Title: Rattus norvegicus Fam3c (Protein FAM3C) [Q810F4]

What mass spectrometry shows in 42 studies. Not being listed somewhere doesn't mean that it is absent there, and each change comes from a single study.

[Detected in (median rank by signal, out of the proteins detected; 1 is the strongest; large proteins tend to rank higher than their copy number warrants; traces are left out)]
• cerebrospinal fluid	rank 170 of 480 (1 study)
• glomerulus	rank 660 of 6200 (1 study)
• INS-1E cells	rank 1300 of 10000 (1 study)
• urine	rank 560 of 1900 (1 study)
• bronchoalveolar lavage fluid	rank 300 of 470 (1 study)
• kidney tubules	rank 1100 of 5900 (1 study)
• submandibular gland	rank 1000 of 4700 (1 study)
• R28 cells	rank 1100 of 4200 (1 study)
• RCS cells	rank 1100 of 3400 (1 study)
• oligodendrocyte precursor cells	rank 1300 of 3400 (1 study)
• INS-1 832/13 cells	rank 1300 of 3200 (1 study)
• neurointermediate lobe of pituitary	rank 2200 of 7400 (2 studies, 2100 to 2200)
• INS-1 cells	rank 1800 of 5000 (1 study)
• cortical neurons	rank 1800 of 4700 (1 study)
• primitive heart tube	rank 2400 of 7100 (1 study)
• heart primordium	rank 2500 of 7200 (1 study)
• bone marrow mesenchymal stromal cells	rank 2500 of 7300 (1 study)
• lateral septum	rank 1900 of 3800 (1 study)
• kidney	rank 3000 of 7600 (2 studies, 2200 to 3900)
• spinal cord	rank 2200 of 3900 (2 studies, 1800 to 2600)
• cultured neuronal cells	rank 2800 of 6300 (1 study)
• liver	rank 2700 of 5900 (2 studies, 2300 to 3100)
• PC12 cells	rank 2200 of 3600 (1 study)
• NR8383 cells	rank 2800 of 6000 (1 study)
• hippocampus	rank 3300 of 8000 (3 studies, 2500 to 3700)
• cardiomyocytes	rank 2700 of 4700 (2 studies, 1900 to 3500)
• thymus	rank 2500 of 3800 (1 study)
• frontal cortex	rank 3100 of 5800 (2 studies, 3000 to 3200)
• prostate	rank 2500 of 3900 (1 study)
• lung	rank 3600 of 7600 (2 studies, 3200 to 4100)
• Sertoli cells	rank 3100 of 4400 (1 study)
• heart	rank 3800 of 6400 (3 studies, 1200 to 4300)
• brain	rank 3700 of 5700 (2 studies, 2200 to 5100)

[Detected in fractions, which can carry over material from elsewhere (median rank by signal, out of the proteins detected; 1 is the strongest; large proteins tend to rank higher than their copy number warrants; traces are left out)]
• L6 myoblasts, membranes	rank 520 of 6200 (1 study)
• INS-1E cells, membranes	rank 680 of 9300 (1 study)
• cultured neuronal cells, culture medium	rank 490 of 2900 (1 study)
• frontal cortex, synaptosomes	rank 1900 of 6700 (1 study)
• INS-1E cells, nucleus	rank 2700 of 9300 (1 study)

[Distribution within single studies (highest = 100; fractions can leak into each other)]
• fractions of INS-1E cells: membranes 100, whole 47, nucleus 18, cytoplasm 3

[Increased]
• Tbx18 transduction vs GFP transduction [neonatal rat ventricular myocytes in culture]: 1.4× (n=5)

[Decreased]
• 1 day of differentiation vs undifferentiated myoblasts [membrane-enriched fraction of rat L6 myoblast cell line differentiated into myotubes]: 1.3× (n=3)
• 3 days of differentiation vs undifferentiated myoblasts [membrane-enriched fraction of rat L6 myoblast cell line differentiated into myotubes]: 2.7× (n=3)
• 7-day myotubes vs undifferentiated myoblasts [membrane-enriched fraction of rat L6 myoblast cell line differentiated into myotubes]: 4.6× (n=3)

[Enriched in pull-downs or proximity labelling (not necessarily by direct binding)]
• UV crosslinking vs no UV, after pacSph labelling [streptavidin pull-downs of pacSph-labelled sphingolipid-protein complexes from Sgpl1-knockout rat Ins1E cells]: 16× (n=4, technical repeats)

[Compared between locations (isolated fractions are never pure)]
• cytoplasm vs total lysate [Rattus norvegicus INS-1E cells]: 20× lower (n=3)
• membrane fraction vs total lysate [Rattus norvegicus INS-1E cells]: 1.7× higher (n=3)
• nucleus vs total lysate [Rattus norvegicus INS-1E cells]: 2.8× lower (n=3)
• tubules vs glomeruli, after ex vivo perifusion [Rattus norvegicus]: 2× lower (n=3)